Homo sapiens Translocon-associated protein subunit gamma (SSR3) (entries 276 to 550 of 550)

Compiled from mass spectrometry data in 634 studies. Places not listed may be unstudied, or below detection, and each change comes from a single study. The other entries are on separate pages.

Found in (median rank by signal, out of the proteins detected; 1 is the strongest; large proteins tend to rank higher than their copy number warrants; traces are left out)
• HFF-1 cells  rank 2900 of 7200 (2 studies, 2500 to 3200)
• KM12L4a cells  rank 2500 of 5600 (1 study)
• peripheral blood mononuclear cells  rank 2600 of 6100 (2 studies, 2400 to 2900)
• A549-ACE2 cells (Homo sapiens with Severe acute respiratory syndrome-related coronavirus)  rank 2600 of 5700 (1 study)
• SD-1 cells  rank 2600 of 5700 (1 study)
• N/TERT keratinocytes  rank 2300 of 4700 (1 study)
• SW480 cells  rank 2800 of 6500 (5 studies, 1700 to 4400)
• bladder cancer cell lines  rank 2400 of 4900 (1 study)
• astrocytes (Homo sapiens with Human immunodeficiency virus 1 with Severe acute respiratory syndrome coronavirus 2)  rank 2600 of 5600 (1 study)
• iPSC-derived microglia  rank 2800 of 6700 (2 studies, 2200 to 3400)
• rectal cancer  rank 2200 of 4000 (1 study)
• astrocytes (Homo sapiens with Severe acute respiratory syndrome coronavirus 2)  rank 2600 of 5600 (1 study)
• neural progenitor cells  rank 3000 of 7300 (3 studies, 1700 to 3400)
• lung microvascular endothelial cells  rank 2400 of 4600 (1 study)
• pheochromocytoma cells  rank 2100 of 3600 (1 study)
• HaCaT cells  rank 2700 of 5800 (2 studies, 1000 to 4300)
• perirhinal cortex  rank 2500 of 4900 (1 study)
• DKFZ-BT66 cells  rank 2700 of 5700 (1 study)
• colon organoids  rank 3100 of 7500 (1 study)
• ChiPS4 cells  rank 2200 of 3900 (1 study)
• HFFF2 cells (Homo sapiens with Human betaherpesvirus 5)  rank 2900 of 6800 (1 study)
• H4 cells  rank 2500 of 5100 (1 study)
• HEL cells  rank 2600 of 5500 (1 study)
• A549 cells  rank 2800 of 6400 (17 studies, middle half 1800 to 3500)
• NT2 cells  rank 2800 of 6100 (2 studies, 1000 to 4500)
• SNU-C5 cells (Homo sapiens with Escherichia coli)  rank 3400 of 9100 (1 study)
• MCF7-TR cells  rank 2000 of 3100 (1 study)
• 1321N1 cells  rank 3700 of 11000 (1 study)
• pancreatic cancer cells  rank 3000 of 7000 (2 studies)
• SNU-C5 cells  rank 3200 of 8000 (1 study)
• Jurkat cells  rank 3000 of 6800 (9 studies, middle half 2400 to 3500)
• JJN-3 cells  rank 3300 of 8400 (1 study)
• kidney  rank 2000 of 3200 (1 study)
• A549-ACE2 cells (Homo sapiens with Severe acute respiratory syndrome coronavirus 2)  rank 2800 of 5700 (3 studies, 2500 to 3000)
• RD cells  rank 3200 of 7700 (2 studies, 2800 to 3600)
• lentoid bodies  rank 3400 of 8700 (1 study)
• iPSC-derived cardiac cells  rank 3100 of 6800 (1 study)
• tumor-associated macrophages  rank 2600 of 4700 (2 studies, 1800 to 3300)
• cerebral cortex  rank 2800 of 5600 (1 study)
• transplanted colon organoids  rank 2600 of 4700 (1 study)
• KMS-34 cells  rank 2600 of 4700 (1 study)
• Merkel cell carcinoma xenograft tumor (Homo sapiens with Mus musculus)  rank 3900 of 11000 (1 study)
• Caco-2 cells (Homo sapiens with Severe acute respiratory syndrome coronavirus 2)  rank 3000 of 6300 (2 studies, 2400 to 3600)
• stem cell-derived cerebral organoids  rank 2800 of 5600 (1 study)
• HPAF-II cells  rank 2700 of 4900 (1 study)
• LS180 cells  rank 4000 of 11000 (1 study)
• Caco-2 cells  rank 2800 of 5200 (3 studies, 1800 to 3800)
• CA1 region of hippocampus  rank 2800 of 5300 (1 study)
• 1BR3-hTERT cells  rank 3300 of 7400 (1 study)
• HEL92.1.7 cells  rank 3000 of 5800 (1 study)
• SET-2 cells  rank 3000 of 5900 (1 study)
• NALM-6 cells  rank 3600 of 8100 (1 study)
• ovarian clear cell carcinoma cells  rank 3100 of 6100 (1 study)
• RS4;11 cells  rank 3000 of 5800 (1 study)
• low-grade serous ovarian carcinoma cell lines  rank 2900 of 5500 (1 study)
• prefrontal cortex  rank 3700 of 8500 (1 study)
• U251 cells  rank 3000 of 5400 (1 study)
• SNU-423 cells  rank 3300 of 6600 (1 study)
• iPSC-derived neural cells  rank 3700 of 8300 (1 study)
• BJ-5ta cells  rank 3300 of 6400 (1 study)
• CD34+ hematopoietic stem/progenitor cells  rank 3400 of 7000 (1 study)
• AC16 cells (Homo sapiens with Severe acute respiratory syndrome coronavirus 2)  rank 2700 of 4400 (1 study)
• hippocampus  rank 3000 of 5300 (1 study)
• iPSC-derived cortical neurons  rank 3100 of 5500 (2 studies, 3000 to 3100)
• 293T cells (Homo sapiens with Severe acute respiratory syndrome coronavirus 2)  rank 3600 of 7600 (1 study)
• foreskin fibroblasts  rank 3500 of 7200 (1 study)
• Calu-3 cells (Homo sapiens with Severe acute respiratory syndrome coronavirus 2)  rank 3600 of 7400 (3 studies, 1000 to 4600)
• BLM cells  rank 3700 of 7700 (1 study)
• MCF7 and T47D cells  rank 3600 of 7400 (1 study)
• choroid plexus organoids  rank 3400 of 6300 (1 study)
• A431 cells  rank 3800 of 8000 (2 studies, 3200 to 4400)
• 293T cells  rank 3700 of 7600 (1 study)
• DKFZ-BT40 cells  rank 3200 of 5600 (1 study)
• entorhinal cortex  rank 3000 of 4800 (1 study)
• KBM-7 cells  rank 3800 of 7500 (1 study)
• Panc 10.05 cells  rank 3200 of 5500 (1 study)
• HK-2 cells (Homo sapiens with Severe acute respiratory syndrome coronavirus 2)  rank 2900 of 4300 (1 study)
• memory T cells  rank 3300 of 5500 (1 study)
• Huh7 cells (Homo sapiens with MERS coronavirus)  rank 3700 of 6900 (1 study)
• OVCAR-8 cells  rank 3600 of 6600 (1 study)
• tumor  rank 3500 of 6200 (1 study)
• HLE-B3 cells  rank 3100 of 4600 (1 study)
• luminal progenitor cells  rank 3500 of 5800 (1 study)
• GAMG cells  rank 3900 of 7400 (1 study)
• SK-N-BE(2) cells (Homo sapiens with Human alphaherpesvirus 3)  rank 3400 of 5600 (1 study)
• SK-MEL-147 cells  rank 4100 of 8000 (1 study)
• MOLT-4 cells  rank 3500 of 5600 (2 studies, 2800 to 4100)
• A549 cells (Homo sapiens with Simian adenovirus Y25 with Severe acute respiratory syndrome coronavirus 2)  rank 3700 of 6400 (1 study)
• naive T cells  rank 3400 of 5400 (1 study)
• SKOV3-IP1 cells  rank 3700 of 6300 (1 study)
• NCI-H1975 cells  rank 4200 of 7900 (1 study)
• fibroblasts (Homo sapiens with human cytomegalovirus)  rank 3800 of 6600 (1 study)
• Huh7 cells (Homo sapiens with SARS coronavirus)  rank 3800 of 6500 (1 study)
• OV81.2 cells  rank 4100 of 7200 (1 study)
• MRC-5 cells (Homo sapiens with Simian adenovirus Y25 with Severe acute respiratory syndrome coronavirus 2)  rank 3700 of 5900 (1 study)
• synovial membrane  rank 4000 of 7000 (1 study)
• A-498 cells  rank 4200 of 7400 (1 study)
• AsPC-1 cells  rank 4000 of 6700 (1 study)
• HFFF-TERT fibroblasts (Homo sapiens with human cytomegalovirus)  rank 3800 of 5800 (1 study)
• A549 cells (Homo sapiens with Influenza B virus)  rank 3600 of 5300 (1 study)
• MD55A3 cells  rank 4400 of 7700 (1 study)
• GP2d cells  rank 3900 of 6200 (1 study)
• esophagus  rank 3900 of 6000 (1 study)
• HFFF-TERT fibroblasts (Homo sapiens with Human betaherpesvirus 5)  rank 4300 of 7000 (2 studies, 3200 to 5300)
• melanoma  rank 4400 of 7300 (1 study)
• MCF10A cells  rank 4500 of 7400 (3 studies, 1700 to 4500)
• OCI-AML3 cells  rank 4100 of 6000 (1 study)
• VL-17A cells  rank 4200 of 6100 (1 study)
• HFFF2 cells  rank 4300 of 6700 (1 study)
• EBC-1 cells  rank 4700 of 7100 (1 study)
• embryoid bodies  rank 4800 of 7200 (1 study)
• colon goblet cells  rank 4600 of 6800 (1 study)
• GSC456 glioblastoma stem cells  rank 4700 of 7000 (1 study)
• TEX cells  rank 4700 of 6800 (1 study)
• medulloblastoma  rank 5500 of 8200 (1 study)
• medulloblastoma tumor  rank 5600 of 8300 (1 study)

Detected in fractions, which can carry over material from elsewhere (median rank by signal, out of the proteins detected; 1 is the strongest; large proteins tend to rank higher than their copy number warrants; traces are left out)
• MDA-MB-231 cells, membranes  rank 83 of 4300 (1 study)
• MRC-5 cells, membranes  rank 120 of 2800 (1 study)
• NB-EBC1 cells, plasma membrane  rank 170 of 5000 (1 study)
• NLF cells, plasma membrane  rank 170 of 4300 (1 study)
• glioblastoma cells, mitochondria-associated membranes  rank 230 of 7500 (1 study)
• myeloma plasma cells, cell surface  rank 140 of 2000 (1 study)
• Kelly cells, plasma membrane  rank 200 of 3400 (1 study)
• NGP cells, plasma membrane  rank 290 of 5500 (1 study)
• CD138+ myeloma plasma cells, cell surface  rank 72 of 330 (1 study)
• IMR-5 cells, plasma membrane  rank 310 of 4500 (1 study)
• SH-SY5Y cells, plasma membrane  rank 320 of 4600 (1 study)
• MDA-MB-231 cells, nucleus  rank 350 of 4600 (1 study)
• IMR-90 cells, soluble fraction  rank 430 of 7100 (1 study)
• HEK293T cells, SEC61b-positive ER membrane vesicles  rank 220 of 1700 (1 study)
• IMR-90 cells, insoluble fraction  rank 460 of 7300 (1 study)
• K562 cells, mitochondria insoluble fraction  rank 280 of 2700 (1 study)
• neuroblastoma xenograft, plasma membrane  rank 360 of 4300 (1 study)
• HEK293F cells, microsomes  rank 360 of 3500 (1 study)
• lung adenocarcinoma cell lines, membranes  rank 290 of 2200 (1 study)
• HCT116 cells, membranes  rank 300 of 2400 (1 study)
• myoblasts, membranes  rank 340 of 3000 (1 study)
• THP-1 macrophages, lipid droplets  rank 250 of 1600 (1 study)
• NBL-S cells, plasma membrane  rank 450 of 4800 (1 study)
• rhabdomyosarcoma cells, membranes  rank 460 of 4500 (1 study)
• HEK293T cells, mitochondria  rank 360 of 2700 (1 study)
• SK-N-AS cells, plasma membrane  rank 540 of 4400 (1 study)
• SK-N-BE(2)-C cells, plasma membrane  rank 570 of 4900 (1 study)
• induced pluripotent stem cells, mitochondria-enriched membranes  rank 530 of 3300 (1 study)
• PANC-1 cells, cell surface  rank 390 of 1400 (1 study)
• NCCIT cells, membranes  rank 660 of 3400 (1 study)
• virions (Zaire ebolavirus with Homo sapiens)  rank 670 of 3300 (1 study)
• AMO-1 cells, cell surface  rank 600 of 2600 (1 study)
• HEK293T cells, REEP5-positive ER membrane vesicles  rank 710 of 3700 (1 study)
• ARPE-19 cells, late endosomes  rank 580 of 2400 (1 study)
• RPMI 8226 cells, cell surface  rank 710 of 3400 (1 study)
• liver, microsomes  rank 790 of 3800 (1 study)
• MDA-MB-231 cells, cytosol  rank 830 of 4200 (1 study)
• HCT116 cells, nucleus  rank 890 of 4700 (1 study)
• foreskin fibroblasts, cytoplasm  rank 1100 of 5900 (1 study)
• U2OS cells, chromatin  rank 860 of 3100 (1 study)
• K562 cells, lysosomes  rank 1000 of 3700 (1 study)
• HEK293F cells, cytoplasm  rank 1300 of 5700 (1 study)
• foreskin fibroblasts, nucleus  rank 1100 of 4500 (1 study)
• HEK293F cells, nucleus  rank 1300 of 5100 (1 study)
• HEK293T cells, microsomes  rank 1600 of 5600 (1 study)

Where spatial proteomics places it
• endoplasmic reticulum  MRC-5 cells, fibroblasts, HFFF2 cells, HEK293 cells, THP-1 cells, A549 cells
• endoplasmic reticulum, including peroxisome  HCC827 cells, NCI-H322 cells, U251 cells

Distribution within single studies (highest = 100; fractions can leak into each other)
• thyroid cancer cells 100, central nervous system cancer cell lines 92, autonomic ganglia cancer cell lines 86, pleura cancer cell lines 65, down to haematopoietic and lymphoid cancer cell lines 25
• HCC1569 cells 100, BT-549 cells 92, HCC1937 cells 72, HCC1954 cells 69, down to MCF7 cells 52
• hepatocytes 100, hepatic stellate cells 50, liver sinusoidal endothelial cells 43, Kupffer cells 25
• foreskin fibroblasts 100, induced pluripotent stem cells 60, embryoid bodies 54
• foreskin fibroblasts 100, embryonic stem cells 65, embryoid bodies 57
• T47D cells 100, HCC1937 cells 64, BT-20 cells 1, MCF7 cells 1
• HL-60 cells 100, KG-1a cells 43, MOLM-13 cells 43, PLB-985 cells 39, down to OCI-AML3 cells 9
• RPMI-7951 cells 100, SH-4 cells 97, G-361 cells 74, SK-MEL-3 cells 66, down to A375 cells 38
• iPSC-derived endothelial cells 100, HUVEC 77, induced pluripotent stem cells 32
• SK-N-AS cells 100, CAL-33 cells 63, HEK293T cells 49, Jurkat cells 47
• PLC/PRF/5 cells 100, HepG2 cells 55, SNU-387 cells 51, HuH-6 cells 49, down to PH5CH hepatocytes 29
• PANC-1 cells 100, SW1990 cells 61, HPAC cells 59, Panc 10.05 cells 35, down to MIA PaCa-2 cells 12
• PLC/PRF/5 cells 100, HepG2 cells 55, SNU-387 cells 51, Huh-6 cells 49, down to PH5CH cells 29
• fractions of HEK293T cells: REEP5-positive ER membrane vesicles 100, microsomes 8, whole 3
• fractions of HEK293T cells: SEC61b-positive ER membrane vesicles 100, microsomes 13, whole 5
• fractions of MDA-MB-231 cells: large extracellular vesicles 100, blebbisomes 30, motile vesicles 23, small extracellular vesicles 4

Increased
• 6 Gy irradiation (48 h) vs untreated, in PBRM1 knockout cells [human 1BR3-hTERT immortalized fibroblasts]: 1.3-fold (n=2)
• PR8 wild-type influenza A virus infection vs mock [human A549 cells]: 1.7-fold (n=6)
• PR8 virus with NS1 F103/M106 infection vs mock [human A549 cells]: 1.9-fold (n=6)
• osteogenic induction for 14 days vs growth medium (day 0), mock control cells [human ASC/TERT1 adipose-derived mesenchymal stem cells carrying an empty vector]: 2.1-fold (n=3)
• adipogenic differentiation (14 days) vs undifferentiated [human bone marrow-derived mesenchymal stromal cells expanded in culture]: 1.7-fold (n=5)
• E326K GCase overexpression vs empty vector [human Flp-In T-REx HEK293 cells inducibly expressing V5-FLAG-tagged GCase or empty vector]: 1.4-fold (n=2)
• L444P GCase overexpression vs empty vector [human Flp-In T-REx HEK293 cells inducibly expressing V5-FLAG-tagged GCase or empty vector]: 1.4-fold (n=2)
• MG132 vs DMSO in cysteine-free medium [human HEK293T cells]: 1.7-fold (n=4)
• simvastatin (25 µM, 48 h) vs vehicle control [human HepG2 cells]: 2.1-fold (n=3, technical repeats)
• IQGAP1 knockout vs parental [human HFE145 gastric epithelial cells]: quantified only in HFE145 IQGAP1 KO (n=4)
• MERS-CoV infection (24 h) vs mock [human Huh7 hepatoma cells]: 1.9-fold (n=3)
• hydrogen peroxide (2 h, lysed 24 h later) vs untreated [proliferative early-passage human IMR90 lung fibroblasts]: 1.6-fold (n=3)
• induced hepatocytes vs iPSCs, both control [induced hepatocytes differentiated from human iPSCs in culture vs human induced pluripotent stem cells]: 2.3-fold (n=5)
• FAM134A/B/C triple knockout vs wild type [day-12 induced neurons derived from human H9 embryonic stem cells]: 1.3-fold (n=3)
• iPSC-derived endothelial cells (day 21) vs undifferentiated iPSCs [human iPSC-derived endothelial cells vs human induced pluripotent stem cells]: 3.2-fold (n=3)
• HSV-1 (MOI 1, 5 days) vs mock infection [human iPSC-derived (KOLF2.1J) neurons differentiated for 21 days]: 1.6-fold (n=3)
• PMA vs untreated, in SNORD98-inactivated cells [human K562 cells with SNORD98 gene inactivated]: 1.5-fold (n=4)
• 10 nM R1881 vs ethanol vehicle [human LNCaP cells grown in charcoal-stripped serum medium]: 1.7-fold (n=3)
• TGF-β1 (10 days) vs untreated [human MCF10A cells]: 1.8-fold (n=2)
• PROTAC 5a1 plus PROTAC 43 pretreatment vs DMSO pretreatment, both followed by a1dj (10 nM, 2 h) [human MV4-11 leukemia cells]: 1.5-fold (n=4)
• CAF-induced MDSC vs immature dendritic cells [monocyte-derived myeloid cells from healthy human blood donors]: 2.7-fold (n=3)
• 10 µM TBBPA vs DMSO (8 days) [in vitro differentiated human SGBS adipocytes]: 1.8-fold (n=4)
• retinoic acid in 10% FBS for 6 days vs undifferentiated [human SH-SY5Y neuroblastoma cells]: 2.8-fold (n=3)
• retinoic acid then retinoic acid plus TPA in 10% FBS for 6 days vs undifferentiated [human SH-SY5Y neuroblastoma cells]: 2.7-fold (n=3)
• DOT1L inhibitor plus EZH2 inhibitor vs DMSO [human SU-DHL-6 diffuse large B cell lymphoma cells]: 1.6-fold (n=4)
• FB23-2 (8 µM, 24 h) vs DMSO [patient-derived SU-DIPGXIII diffuse midline glioma cells]: 2.5-fold (n=3)

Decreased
• SARS-CoV-2 infection (24 h) vs mock [human Calu-3 cells]: 1.4-fold (n=3)
• neoplastic parenchyma vs histologically healthy acinar parenchyma [microdissected parenchymal regions of pancreas from pancreatic ductal adenocarcinoma patients]: 5.1-fold (n=9)
• LYSET knockout vs wild type [lysosomes purified from human HEK293T cells]: 3.4-fold (n=3)
• Ngn2-induced neurons (18 days) vs hiPSCs [human hiPSC-derived Ngn2-induced neurons vs human hiPSCs]: 4.6-fold (n=2)
• iPSC 201B7 vs parental dermal fibroblasts [human induced pluripotent stem cells 201B7 vs human dermal fibroblasts HDF1388 in culture]: 2.4-fold (n=3)
• day 28 of neuronal differentiation vs undifferentiated iPSCs [human KOLF2.1J iPSCs differentiated into neurons in culture]: 1.7-fold (n=5)
• chronic BRAF-inhibitor resistant vs parental, both DMSO-treated [human K029A melanoma cells]: 1.3-fold (n=3)
• acinar cell carcinoma vs normal [formalin-fixed paraffin-embedded pancreas tissue from people]: 3-fold (n=9)
• pancreatoblastoma vs normal [formalin-fixed paraffin-embedded pancreas tissue from people]: 4.6-fold (n=9)
• pancreatic ductal adenocarcinoma vs normal [formalin-fixed paraffin-embedded pancreas tissue from people]: 5.1-fold (n=9)
• differentiated vs undifferentiated, wild type [human SH-SY5Y neuroblastoma cells]: 1.6-fold (n=3)
• reconditioning with whole blood vs decellularized [tissue-engineered human veins]: 1.5-fold (n=15)

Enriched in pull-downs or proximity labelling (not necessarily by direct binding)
• FLAG-PLIN5 pull-down vs FLAG-β-Gal pull-down [anti-FLAG pull-downs from human AC16 cardiomyocytes]: 3.1-fold (n=3)
• biotin-labelled surface pull-down vs no-biotin control [surface-biotinylated proteins from immortalized human astrocyte cell line]: quantified only in Astro biotin (n=3)
• StcE E447D pull-down vs unenriched lysate [StcE E447D mucin pull-downs from human Capan-2 pancreatic cancer cell lysate vs human Capan-2 pancreatic cancer cell lysate]: 15-fold (n=3)
• GFP-ERCC1 R156W pull-down vs GFP alone, untreated [anti-GFP pull-downs from human ERCC1-deficient cells expressing GFP constructs]: 2.8-fold (n=4)
• GFP-ERCC1 R156W pull-down vs GFP alone, after UV [anti-GFP pull-downs from human ERCC1-deficient cells expressing GFP constructs]: 2.6-fold (n=4)
• TXNDC15-GFP pull-down vs control IP [GFP pull-downs from human cultured epithelial cells]: 1100-fold (n=2)
• RPAP3 BioID vs EGFP BioID, with FBS [streptavidin pull-downs of BioID-labelled proteins from human Flp-In T-REx 293 cells]: 2-fold (n=3)
• UXT BioID vs EGFP BioID, with FBS [streptavidin pull-downs of BioID-labelled proteins from human Flp-In T-REx 293 cells]: 2.1-fold (n=3)
• wild-type envelope pull-down vs control pull-down [anti-FLAG pull-downs from human HaCaT keratinocytes expressing FLAG-tagged dengue virus envelope protein]: 5.7-fold (n=3)
• E273T envelope pull-down vs control pull-down [anti-FLAG pull-downs from human HaCaT keratinocytes expressing FLAG-tagged dengue virus envelope protein]: 6.7-fold (n=3)
• GFP-METTL9 pull-down vs GFP alone [GFP-Trap pull-downs from human HEK-293 T-REx Flp-In cells]: 4.8-fold (n=3)
• GFP-FIP200 pull-down vs GFP alone, complete medium [GFP-Trap pull-downs from doxycycline-induced human Flp-In T-REx 293 cells]: 2.9-fold (n=3)
• GFP-FIP200 pull-down vs GFP alone, EBSS starvation for 2 h [GFP-Trap pull-downs from doxycycline-induced human Flp-In T-REx 293 cells]: 4.4-fold (n=3)
• FLAG-RhoA induced with doxycycline vs no doxycycline [anti-FLAG pull-downs from human HEK293 cells stably expressing Gαq with doxycycline-inducible FLAG-RhoA]: 2.6-fold (n=3)
• FAM134B BiCAP pull-down vs control vector pull-down [anti-GFP BiCAP pull-downs from human HEK293T cells co-expressing V1 and V2 constructs]: 4.5-fold (n=3)
• FAM134B BiCAP pull-down vs control vector pull-down, both with Torin 1 [anti-GFP BiCAP pull-downs from human HEK293T cells co-expressing V1 and V2 constructs]: 6.7-fold (n=3)
• MCP-BEL1-VP16x2 pull-down vs unfused MCP pull-down [anti-FLAG pull-downs from human HEK293T cells expressing dCas9 and a CXCR4-targeting gRNA]: quantified only in BEL1-VP16x2 (n=4)
• FLAG-BAD pull-down vs empty vector pull-down [anti-FLAG pull-downs from human HKE3 colon cancer cells]: 3.2-fold (n=6)
• StcE E447D pull-down vs unenriched lysate [StcE E447D mucin pull-downs from human K562 leukemia cell lysate vs human K562 leukemia cell lysate]: 19-fold (n=3)
• endocytosed biotinylated capture vs control capture, hypoxia [streptavidin pull-downs from patient-derived glioblastoma culture U3047MG]: quantified only in Endocytosed hypoxia (n=3)
• HA-tagged wild-type ClC-5 pull-down vs control pull-down [anti-HA pull-downs from human renal proximal tubule epithelial cells with CLCN5 deleted]: 2-fold (n=3)
• OB-b3 probe vs parent compound OB-b alone [streptavidin-type (NeutrAvidin) enrichment of probe-labelled proteins from human SJSA-1 cells]: quantified only in probe (n=4)
• StcE E447D pull-down vs unenriched lysate [StcE E447D mucin pull-downs from human SK-BR-3 breast cancer cell lysate vs human SK-BR-3 breast cancer cell lysate]: 12-fold (n=3)
• GFP-FAM134B pull-down vs GFP alone [anti-GFP pull-downs from human U2OS cells]: quantified only in FAM134B DMSO (n=3)
• endocytosed biotinylated capture vs control capture, normoxia [streptavidin pull-downs from human U87MG glioma cells]: 3-fold (n=3)
• Cav-1 pull-down vs IgG isotype control pull-down [anti-Cav-1 pull-downs from human XG-21 myeloma cells vs anti-IgG isotype control pull-downs from human XG-21 myeloma cells]: quantified only in Cav-1 IP (n=5)

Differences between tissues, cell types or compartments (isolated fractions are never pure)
• membrane/organelle fraction vs cytosol, resting cells [Homo sapiens CD4+ T cells]: 6.6-fold higher (n=3)
• FOXJ1-positive vs FOXJ1-negative epithelium [laser-microdissected epithelial cells from human fallopian tube lesions and high-grade serous carcinoma]: 1.5-fold lower (n=25)
• fibroblasts vs iPSCs [Homo sapiens]: 1.7-fold higher (n=3)
• foreskin fibroblasts vs H9 embryonic stem cells [Homo sapiens]: 1.5-fold higher (n=3)
• foreskin fibroblasts vs HS980 embryonic stem cells [Homo sapiens]: 1.5-fold higher (n=3)
• plasma membrane vs crude membrane in HBMEC/ciB cells [Homo sapiens HBMEC/ciB cells]: 1.8-fold lower (n=3)
• plasma membrane vs crude membrane in hCMEC/D3 cells [Homo sapiens hCMEC/D3 cells]: 1.7-fold lower (n=3)
• microsomes vs cell lysate [human HEK293T cells expressing cleavable epitope-tagged SEC61b]: 2.2-fold higher (n=3)
• HepG2 cells vs PH5CH hepatocytes [Homo sapiens]: 1.8-fold higher (n=3)
• HT-29 cells vs iPSCs [Homo sapiens]: 1.5-fold higher (n=3)
• HUVECs vs iPSCs [Homo sapiens]: 2.3-fold higher (n=3)
• neurites vs somata, wild-type ZNF804A [Homo sapiens iPSC-derived cortical neurons]: 2.4-fold lower (n=5)
• liver sinusoidal endothelial cells vs hepatocytes [Homo sapiens]: 2.3-fold lower (n=3)
• MoVes vs small EVs [extracellular vesicles from human MDA-MB-231 breast cancer cells]: 6.3-fold higher (n=3)
• ductal organoids vs exocrine tissue [Homo sapiens]: 4.9-fold lower (n=2)
• islets vs exocrine tissue, non-pregnant [Homo sapiens]: 2.7-fold lower (n=6)
• SCC-25 cells vs HSC-6 cells [Homo sapiens]: 1.6-fold higher (n=3)

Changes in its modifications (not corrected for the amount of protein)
• K8 ubiquitination (diGly remnant on lysine) (Q9UNL2): CCNF knockout vs wild type [human SH-SY5Y cells]: 2-fold higher (n=4)
• S105 phosphorylation (Q9UNL2): CT45 siRNA vs control siRNA, carboplatin [human 59M ovarian cancer cells]: 2.6-fold lower (n=4)
• S105 phosphorylation (Q9UNL2): SARS-CoV-2 infection (24 h) vs mock [human A549-ACE2 cells]: 4.7-fold higher (n=3)
• S105 phosphorylation (Q9UNL2): 30 min anti-IgM stimulation vs unstimulated, both with DMSO solvent [human BL-2 Burkitt lymphoma cells]: 5.3-fold higher (n=2)
• S105 phosphorylation (Q9UNL2): VEGFA (15 min) vs untreated [human coronary artery endothelial cells in culture]: 11-fold higher (n=4)
• S105 phosphorylation (Q9UNL2): Prostetin (250 nM, 1 h) vs DMSO, both stimulated with bFGF [human D425 medulloblastoma cells]: 1.7-fold lower (n=3)
• S105 phosphorylation (Q9UNL2): USP7 inhibitor (2 h) vs untreated [human retinal pigment epithelial cells]: 2.5-fold higher (n=3)
• S105 phosphorylation (Q9UNL2): USP7 inhibitor (4 h) vs untreated [human retinal pigment epithelial cells]: 2.7-fold higher (n=2)
• S105 phosphorylation (Q9UNL2): DYRK1A(WT)-SFB overexpression vs parental [human RPE-1 retinal pigment epithelial cells]: 1.4-fold higher (n=4)
• S105 phosphorylation (Q9UNL2): 4 days vs 0 min of differentiation [human pluripotent stem cells differentiating into cerebral organoids]: 2.4-fold higher (n=4)
• S105 phosphorylation (Q9UNL2): 8 days vs 0 min of differentiation [human pluripotent stem cells differentiating into cerebral organoids]: 1.8-fold higher (n=4)
• S11 phosphorylation (Q9UNL2): 10% serum (10 min) vs untreated [human cardiac myocytes (HCM) in culture]: 1.5-fold higher (n=4)
• S11 phosphorylation (Q9UNL2): USP7 inhibitor (4 h) vs untreated [human retinal pigment epithelial cells]: 1.3-fold higher (n=2)
• S11 phosphorylation (Q9UNL2): DYRK1A(WT)-SFB overexpression vs parental [human RPE-1 retinal pigment epithelial cells]: 2.3-fold higher (n=4)
• S11 phosphorylation (Q9UNL2): kinase-dead DYRK1A(K188R)-SFB vs wild-type DYRK1A-SFB overexpression [human RPE-1 retinal pigment epithelial cells]: 2.2-fold lower (n=4)